## CD36 Platelet glycoprotein 4 in Bos taurus [P26201]

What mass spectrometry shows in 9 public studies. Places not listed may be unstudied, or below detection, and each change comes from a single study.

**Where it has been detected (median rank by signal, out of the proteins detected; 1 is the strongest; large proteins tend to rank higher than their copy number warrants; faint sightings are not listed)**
sour cream (microbial community with Bos taurus)  #23 of 400 (1 study)
milk somatic cells  #50 of 1500 (1 study)
kefir (microbial community with Bos taurus)  #26 of 390 (1 study)
cottage cheese (microbial community with Bos taurus)  #45 of 700 (1 study)
Brie cheese (microbial community with Bos taurus)  #69 of 1400 (1 study)
yogurt (microbial community with Bos taurus)  #57 of 580 (1 study)
milk  #53 of 400 (3 studies, 34 to 96)
milk (Bos mutus with Bos taurus)  #60 of 410 (1 study)
foodcrust  #63 of 230 (1 study)
myoblasts  #1000 of 4800 (1 study)

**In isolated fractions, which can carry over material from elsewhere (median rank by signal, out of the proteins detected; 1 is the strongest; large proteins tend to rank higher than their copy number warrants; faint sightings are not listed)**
milk, extracellular vesicles  #4 of 500 (2 studies, 3 to 6)
infant formula, extracellular vesicles  #14 of 480 (1 study)
heart, mitochondria  #460 of 3500 (1 study)

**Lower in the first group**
5 days of high-intensity feed restriction vs before restriction — skimmed milk of mid-lactation Holstein cows — 1.5× (n=8)